Title: Oryza sativa Os01g0822900 (Non-specific lipid-transfer protein)

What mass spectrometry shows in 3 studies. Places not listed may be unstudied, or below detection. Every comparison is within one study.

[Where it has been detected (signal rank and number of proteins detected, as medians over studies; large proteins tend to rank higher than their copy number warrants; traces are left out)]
* shoot | no. 710 of 4300 (1 study)
* shoot (Oryza sativa with Rhizoctonia solani) | no. 840 of 4300 (1 study)
* cultured cells | no. 800 of 1900 (1 study)
* seedling | no. 2100 of 4200 (1 study)

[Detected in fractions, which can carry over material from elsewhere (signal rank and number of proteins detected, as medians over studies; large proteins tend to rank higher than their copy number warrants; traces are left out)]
* shoot, extracellular vesicles | no. 530 of 3900 (1 study)
* shoot, extracellular vesicles (Oryza sativa with Rhizoctonia solani) | no. 700 of 3300 (1 study)